== Ralgapb (Ral GTPase-activating protein subunit beta), Mus musculus ==

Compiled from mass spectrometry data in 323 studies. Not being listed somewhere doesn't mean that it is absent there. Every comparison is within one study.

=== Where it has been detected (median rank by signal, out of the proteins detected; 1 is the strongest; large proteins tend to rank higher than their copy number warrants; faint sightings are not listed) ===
• posterior presomitic mesoderm — rank 700 of 7400 (1 study)
• somites — rank 720 of 7500 (1 study)
• anterior presomitic mesoderm — rank 730 of 7500 (1 study)
• Hepa 1-6 cells — rank 940 of 7800 (1 study)
• liver endothelial cells — rank 820 of 4100 (1 study)
• quadriceps muscle — rank 940 of 4000 (1 study)
• Th17 cells — rank 1400 of 6000 (1 study)
• liver sinusoidal endothelial cells — rank 1500 of 6500 (1 study)
• glomeruli — rank 1900 of 9700 (1 study)
• thalamus — rank 1900 of 8800 (1 study)
• blood myeloid cells — rank 1600 of 6000 (1 study)
• spermatocytes — rank 1800 of 7000 (1 study)
• Neuro-2a cells — rank 1900 of 7200 (2 studies, 1600 to 2200)
• cortical neurons — rank 1700 of 5500 (6 studies, 1300 to 3200)
• brainstem — rank 1600 of 5000 (2 studies, 1200 to 2000)
• gastric epithelial cells — rank 1500 of 4400 (1 study)
• reticulocytes — rank 1200 of 2500 (1 study)
• lung neutrophils — rank 1600 of 4200 (1 study)
• proximal colon — rank 1900 of 5900 (1 study)
• cortical astrocytes — rank 2000 of 6500 (1 study)
• colon — rank 2200 of 7500 (5 studies, 410 to 5000)
• prefrontal cortex — rank 1900 of 5600 (4 studies, 1300 to 2400)
• distal colon — rank 2000 of 6000 (1 study)
• cecum — rank 1800 of 4200 (1 study)
• brain — rank 2100 of 5800 (34 studies, middle half 1800 to 2500)
• kidney glomerulus — rank 2600 of 8800 (1 study)
• peritoneal macrophages — rank 2300 of 6800 (1 study)
• colon epithelium (Mus musculus with Citrobacter rodentium) — rank 2200 of 6300 (1 study)
• spermatogonia — rank 2400 of 7300 (1 study)
• ileum — rank 2200 of 6100 (1 study)
• cortical neurons (Mus musculus with West Nile virus) — rank 2000 of 4800 (1 study)
• colon epithelial cells — rank 2500 of 7300 (2 studies, 2200 to 2800)
• medial prefrontal cortex — rank 1400 of 2400 (1 study)
• cerebral cortex — rank 2400 of 6500 (10 studies, middle half 2100 to 3100)
• hypothalamus — rank 2400 of 6300 (5 studies, 540 to 3500)
• MutuDC cells — rank 2400 of 6400 (1 study)
• B cells — rank 2500 of 6800 (2 studies, 1900 to 3200)
• activated CD4+ T cells — rank 2200 of 4800 (1 study)
• thymus — rank 2800 of 7900 (2 studies, 1600 to 4000)
• testis — rank 2700 of 7200 (5 studies, 1700 to 4100)
• hepatoma cells — rank 2900 of 8600 (1 study)
• hippocampal neurons — rank 2700 of 7300 (2 studies, 2300 to 3100)
• primary neurons — rank 3100 of 9200 (1 study)
• cultured hippocampal neurons — rank 2200 of 4400 (1 study)
• midbrain — rank 2300 of 5100 (1 study)
• glomerular endothelial cells — rank 2100 of 4000 (1 study)
• embryo head — rank 2800 of 7400 (1 study)
• jejunum — rank 2900 of 7600 (2 studies, 2100 to 3700)
• NSC-34 cells — rank 2600 of 6300 (1 study)
• bone marrow neutrophils — rank 2200 of 4200 (1 study)
• frontal cortex — rank 2500 of 5400 (2 studies, 2200 to 2700)
• adipose tissue — rank 2700 of 6500 (1 study)
• natural killer cells — rank 2300 of 4600 (1 study)
• cortex — rank 2200 of 4200 (1 study)
• podocytes — rank 2500 of 5500 (2 studies, 2200 to 2800)
• bone marrow inflammatory monocytes — rank 2800 of 6700 (1 study)
• naive CD4+ T cells — rank 2200 of 4200 (2 studies, 2200 to 2300)
• bone marrow — rank 3100 of 7600 (2 studies, 3000 to 3200)
• preosteoclasts — rank 2600 of 5600 (1 study)
• left ventricle — rank 2500 of 4900 (3 studies, 2300 to 2800)
• striatum — rank 2800 of 6100 (6 studies, 1200 to 3300)
• round spermatids — rank 2800 of 6100 (2 studies, 2200 to 3300)
• hippocampus — rank 2500 of 4800 (28 studies, middle half 1900 to 2900)
• glomerulus — rank 2800 of 6200 (4 studies, 2200 to 4200)
• thoracic aorta — rank 3200 of 7900 (1 study)
• muscle — rank 2100 of 3500 (1 study)
• bEnd.3 cells — rank 2700 of 5300 (2 studies, 2600 to 2700)
• spinal cord — rank 2100 of 3500 (3 studies, 2000 to 3200)
• alveolar macrophages — rank 2300 of 4000 (1 study)
• bone marrow-derived macrophages — rank 2900 of 6300 (5 studies, 2100 to 4000)
• N9 microglia — rank 2900 of 6300 (1 study)
• activated B cells — rank 3300 of 7800 (2 studies, 2500 to 4000)
• right atrium — rank 2800 of 5500 (2 studies, 2400 to 3100)
• small intestine — rank 2900 of 6000 (2 studies, 2600 to 3200)
• lung — rank 3000 of 6300 (13 studies, middle half 2400 to 3700)
• gonadal white adipocytes — rank 3400 of 7600 (1 study)
• brain endothelial cells — rank 2900 of 5500 (3 studies, 820 to 4200)
• skeletal muscle — rank 3000 of 6100 (2 studies, 620 to 5500)
• left atrium — rank 2800 of 5300 (2 studies, 2700 to 3000)
• ML-1 cells — rank 3300 of 7000 (1 study)
• kidney — rank 3000 of 5800 (16 studies, middle half 2400 to 3500)
• dorsal root ganglion — rank 3500 of 7900 (3 studies, 2900 to 4100)
• forebrain — rank 3400 of 7600 (1 study)
• pericytes — rank 2800 of 5000 (1 study)
• mixed forebrain culture — rank 2300 of 3300 (1 study)
• gonadal adipose tissue — rank 3200 of 6400 (1 study)
• muscle stem cells — rank 3300 of 6900 (1 study)
• forebrain excitatory neurons — rank 2700 of 4700 (1 study)
• large intestine — rank 3400 of 7300 (1 study)
• cortico-hippocampal neurons — rank 2500 of 3800 (1 study)
• right ventricle — rank 2800 of 4900 (2 studies, 2500 to 3100)
• subcutaneous adipose tissue — rank 3800 of 8700 (1 study)
• embryonic cerebral cortex — rank 3200 of 6200 (2 studies, 3100 to 3200)
• liver — rank 3100 of 6000 (22 studies, middle half 2400 to 4400)
• cerebellum — rank 3300 of 6600 (5 studies, 1200 to 3800)
• cardiomyocytes — rank 3100 of 5800 (2 studies, 2900 to 3300)
• hepatocytes — rank 3500 of 7100 (2 studies, 2200 to 4700)
• IMG microglial cells — rank 3600 of 7700 (2 studies, 2700 to 4600)
• E0771 cells — rank 3200 of 6000 (1 study)
• epididymal white adipose tissue — rank 3400 of 6700 (2 studies, 3400 to 3500)
• brown adipose tissue — rank 3100 of 5400 (4 studies, 1500 to 3900)
• pancreatic islets — rank 3900 of 8400 (3 studies, 3700 to 4500)
• MH22a cells — rank 3400 of 6300 (1 study)
• cortical cultures (Mus musculus with Human alphaherpesvirus 1) — rank 2800 of 4100 (1 study)
• Th2 cells — rank 3700 of 7200 (2 studies, 3300 to 4100)
• MIN6 cells — rank 3900 of 8300 (1 study)
• astrocytes — rank 3600 of 6800 (2 studies, 2800 to 4400)
• nucleus accumbens — rank 3200 of 5400 (1 study)
• ovary — rank 3600 of 6900 (2 studies, 3200 to 4000)
• immortalized bone marrow-derived macrophages — rank 3300 of 5700 (2 studies, 2900 to 3700)
• heart — rank 3000 of 4800 (10 studies, middle half 2500 to 3500)
• visceral adipose tissue — rank 4100 of 8700 (1 study)
• retina — rank 3800 of 7300 (3 studies, 480 to 4700)
• stomach — rank 3900 of 7700 (3 studies, 2600 to 4400)
• kidney tubules — rank 3500 of 6100 (2 studies, 3300 to 3600)
• cortical cultures — rank 2900 of 4200 (1 study)
• Ba/F3 cells — rank 3200 of 4900 (1 study)
• BMA3.1A7 cells — rank 3300 of 5500 (1 study)
• subcutaneous white adipose tissue — rank 3800 of 7100 (2 studies, 3300 to 4200)
• lung fibroblasts — rank 3800 of 7100 (1 study)
• AML cells — rank 3500 of 5600 (1 study)
• primary myoblasts — rank 3600 of 6000 (1 study)
• pancreas — rank 4000 of 7400 (2 studies, 3700 to 4400)
• marginal zone B cells — rank 3300 of 4900 (1 study)
• splenic marginal zone B cells — rank 3300 of 4900 (1 study)
• embryonic stem cells — rank 3900 of 6600 (6 studies, 2300 to 4900)
• BV-2 cells — rank 4100 of 7100 (2 studies, 3800 to 4300)
• J774A.1 cells — rank 3700 of 5900 (1 study)
• sciatic nerve — rank 4000 of 7000 (3 studies, 2900 to 4500)
• pancreatic cancer cells — rank 4100 of 7100 (1 study)
• CD8+ T cells — rank 4000 of 6900 (7 studies, 2200 to 4900)
• cytotoxic T cells — rank 4000 of 6700 (2 studies, 3300 to 4600)
• spinal cord neural stem cells — rank 3600 of 5400 (1 study)
• pluripotent stem cells — rank 4100 of 7000 (1 study)
• intestinal epithelial cells — rank 4200 of 7300 (1 study)
• γδT17 cells — rank 3800 of 6100 (1 study)
• neocortex — rank 3500 of 5100 (1 study)
• spleen — rank 4400 of 8100 (7 studies, 2600 to 5500)
• tenocytes — rank 3900 of 6200 (1 study)
• spinal cord macrophages — rank 4600 of 8400 (1 study)
• LM3 cells — rank 3800 of 5800 (1 study)
• lymph node T cells — rank 4200 of 7000 (1 study)
• fibroblasts — rank 4600 of 7900 (1 study)
• T cells — rank 4400 of 7400 (1 study)
• LLC cells — rank 3800 of 5500 (1 study)
• RAW264.7 cells — rank 4100 of 6200 (1 study)
• B16-F10 cells — rank 4500 of 7400 (1 study)
• mast cells — rank 4300 of 6600 (1 study)
• embryonic fibroblasts — rank 4400 of 6800 (10 studies, middle half 3700 to 4800)
• CD4+ T cells — rank 4500 of 7100 (5 studies, 3100 to 4700)
• cultured microglia — rank 4600 of 7000 (1 study)
• NIH-3T3 cells — rank 4600 of 6800 (1 study)
• C2C12 cells — rank 4900 of 7200 (1 study)
• intestine — rank 5200 of 7800 (2 studies, 5000 to 5300)
• blood progenitor cells — rank 5400 of 8300 (1 study)

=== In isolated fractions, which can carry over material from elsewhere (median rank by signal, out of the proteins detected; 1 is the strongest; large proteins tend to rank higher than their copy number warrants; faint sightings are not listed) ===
• brain endothelial cells, extracellular vesicles — rank 560 of 4900 (1 study)
• cerebral cortex, cytosol — rank 1300 of 8200 (1 study)
• hippocampus, cytosol — rank 1400 of 7800 (1 study)
• cerebral cortex, synaptosomes — rank 1500 of 8100 (1 study)
• hippocampus, synaptosomes — rank 1800 of 8100 (1 study)
• cerebral cortex, synaptoneurosomes — rank 2000 of 8600 (1 study)
• lung, nuclear extract — rank 2100 of 7400 (1 study)

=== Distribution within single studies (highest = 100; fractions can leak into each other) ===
• brain 100, kidney 59, liver 53
• skeletal muscle 100, brain 12, lung 9, stomach 7, down to liver 2
• dorsal spinal cord 100, sciatic nerve 50, dorsal root ganglion 38, paw skin 22
• fractions of 4T1 cells: large extracellular vesicles 100, blebbisomes 86, 2800 g pellet 57, motile vesicles 53, down to small extracellular vesicles 32

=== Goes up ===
• type 2 diabetes (DMSO vehicle) vs healthy control — hippocampus of adult mice — 1.9-fold (n=4)
• day 4 neutrophils vs day 0 progenitors, control cells — neutrophils differentiated from mouse Hoxb8 cells for 4 days vs mouse Hoxb8 cell-derived progenitors, before differentiation — 1.7-fold (n=3)
• ethanol vs untreated, in Bbs4 knockout cells — mouse kidney medullary (KM) cells — quantified only in Bbs4 KO EtOH (n=3)
• zygotene vs leptotene spermatocytes — sorted male germ cells from mouse testis — 1.7-fold (n=3)

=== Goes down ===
• CRM12 C. rodentium-attached cells (6 dpi) vs uninfected — EpCAM+ colonic epithelial cells sorted from distal colon of C57BL/6 mice — 1.5-fold (n=3)
• Clpp knockout vs control, both with non-targeting siRNA — immortalized mouse embryonic fibroblasts — quantified only in control (n=3)
• Lonp1 siRNA knockdown (48 h) vs non-targeting siRNA — immortalized mouse embryonic fibroblasts — quantified only in control (n=3)
• Clpp knockout plus Lonp1 knockdown vs control — immortalized mouse embryonic fibroblasts — quantified only in control (n=3)
• 48 h vs 0 h — mouse embryonic stem cell-derived gastruloids — quantified only in 0 h (n=3)
• 72 h vs 0 h — mouse embryonic stem cell-derived gastruloids — quantified only in 0 h (n=3)
• 96 h vs 0 h — mouse embryonic stem cell-derived gastruloids — quantified only in 0 h (n=3)
• heterozygous Chchd10 mutant knock-in vs wild type — heart tissue of mice — 1.4-fold (n=4)
• Pam3CSK4 priming then transfected Kdo2-lipid A vs untreated — immortalized bone-marrow-derived macrophages from mice — quantified only in Untreated (n=3)
• Pam3CSK4 priming then transfected lipid IVa vs untreated — immortalized bone-marrow-derived macrophages from mice — quantified only in Untreated (n=3)
• LPS (6 h) vs untreated, in MARCKS knockout cells — immortalized mouse macrophages with CRISPR MARCKS knockout — 3.4-fold (n=3)
• osmotic stress (sucrose 450 mosm/L, 24 h) vs control medium, both Bpgm knockdown — mouse embryonic fibroblast (MEF) cells — 1.7-fold (n=5)
• postnatal day 10 vs day 5 — oocytes isolated from mouse ovaries — 4.1-fold (n=6)

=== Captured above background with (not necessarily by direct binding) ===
• anti-SUZ12 IP vs IgG control IP — immunoprecipitations from nuclear extracts of mouse E14 embryonic stem cells — quantified only in SUZ12 WT (n=3)
• anti-JARID2 IP vs IgG control IP — immunoprecipitations from nuclear extracts of mouse E14 embryonic stem cells — quantified only in JARID2 WT (n=3)
• BACE1-BirA (24 h biotin) vs sham-transfected control (48 h biotin) — streptavidin pull-downs from mouse HT-22 hippocampal cells — quantified only in BACE1-BirA 24 h (n=3)

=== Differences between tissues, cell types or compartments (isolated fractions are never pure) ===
• MoVes vs large EVs — extracellular vesicles from mouse 4T1 breast cancer cells — 1.9-fold lower (n=3)
• brain capillary fraction vs whole brain lysate — Mus musculus — 1.5-fold lower (n=4)
• dorsal spinal cord vs dorsal root ganglia — Mus musculus — 2.7-fold higher (n=6)
• kidney vs brain — Mus musculus — 1.7-fold lower (n=2)
• kidney vs brain — Mus musculus — 1.4-fold lower (n=2)
• kidney vs liver, ZT10 — Mus musculus nuclear extract — 2.5-fold higher (n=3)
• liver vs brain — Mus musculus — 1.9-fold lower (n=2)
• liver vs brain — Mus musculus — 1.6-fold lower (n=2)
• lung vs liver, ZT7 — Mus musculus nuclear extract — 2.2-fold higher (n=3)
• mesangial cells vs endothelial cells — Mus musculus — 1.9-fold lower (n=5)
• nucleus vs cytosol — mouse neural stem cells — 1.6-fold lower (n=4)

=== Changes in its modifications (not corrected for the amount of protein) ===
• S1310 phosphorylation (Q8BQZ4): high KCl (56 mM, 5 min) vs low KCl (5.6 mM, 5 min) — cultured hippocampal neurons from mouse embryos (DIV21) — 1.8-fold lower (n=4)
• S359 phosphorylation (Q8BQZ4): dexamethasone vs untreated, both unstimulated — mouse 3T3-L1 adipocytes differentiated in culture — 1.6-fold lower (n=4)
• S359 phosphorylation (Q8BQZ4): JAK2 V617F vs wild-type JAK2, both untreated — mouse Ba/F3 pro-B cells expressing JAK2 — 2-fold higher (n=4)
• S359 phosphorylation (Q8BQZ4): quizartinib (24 h) vs untreated — mouse Ba/F3 cells expressing FLT3-ITD with the insertion in the juxtamembrane domain — 2.1-fold higher (n=4)
• S710 phosphorylation (Q8BQZ4): insulin (100 nM, 10 min) vs no insulin, in control cells — mouse 3T3-L1 adipocytes differentiated in culture — 2.3-fold lower (n=6)
• S710 phosphorylation (Q8BQZ4): insulin (100 nM, 10 min) vs no insulin, in dexamethasone-treated cells — mouse 3T3-L1 adipocytes differentiated in culture — 1.7-fold lower (n=4)
• S710 phosphorylation (Q8BQZ4): insulin (100 nM, 10 min) vs no insulin, in MPQ-treated cells — mouse 3T3-L1 adipocytes differentiated in culture — 2.1-fold lower (n=4)
• S710 phosphorylation (Q8BQZ4): dexamethasone vs untreated, both insulin-stimulated — mouse 3T3-L1 adipocytes differentiated in culture — 2.3-fold higher (n=4); this study has 2 more such comparisons
• S710 phosphorylation (Q8BQZ4): 72 h of epiblast-like cell induction vs untreated — mouse embryonic stem cells (E14TG2a) differentiated towards epiblast-like cells — quantified only in 0 min (n=4)
• S714 phosphorylation (Q8BQZ4): JAK2 V617F vs wild-type JAK2, both untreated — mouse Ba/F3 pro-B cells expressing JAK2 — 3.2-fold higher (n=4)
• S716 phosphorylation (Q8BQZ4): EPO vs untreated, wild-type JAK2 — mouse Ba/F3 pro-B cells expressing JAK2 — 2.3-fold lower (n=4)
• S716 phosphorylation (Q8BQZ4): ruxolitinib and EPO vs EPO alone, wild-type JAK2 — mouse Ba/F3 pro-B cells expressing JAK2 — 4.3-fold higher (n=4)
• S719 phosphorylation (Q8BQZ4): ruxolitinib and EPO vs EPO alone, wild-type JAK2 — mouse Ba/F3 pro-B cells expressing JAK2 — 3-fold higher (n=4)
• T363 phosphorylation (Q8BQZ4): JAK2 V617F vs wild-type JAK2, both untreated — mouse Ba/F3 pro-B cells expressing JAK2 — quantified only in V617F untreated (n=4)
• T379 phosphorylation (Q8BQZ4): insulin (100 nM, 10 min) vs no insulin, in control cells — mouse 3T3-L1 adipocytes differentiated in culture — 2.2-fold lower (n=6)
• T379 phosphorylation (Q8BQZ4): insulin (100 nM, 10 min) vs no insulin, in MPQ-treated cells — mouse 3T3-L1 adipocytes differentiated in culture — 2.1-fold lower (n=4)
• T379 phosphorylation (Q8BQZ4): dexamethasone vs untreated, both unstimulated — mouse 3T3-L1 adipocytes differentiated in culture — 1.7-fold lower (n=4)
• T723 phosphorylation (Q8BQZ4): TNF vs untreated, both insulin-stimulated — mouse 3T3-L1 adipocytes differentiated in culture — 2.5-fold higher (n=4)
• T724 phosphorylation (Q8BQZ4): 32 °C vs 37 °C, both in 350 mOsm/l medium — quiescent primary lung fibroblasts from mice, grown to confluence in culture — 1.4-fold lower (n=2)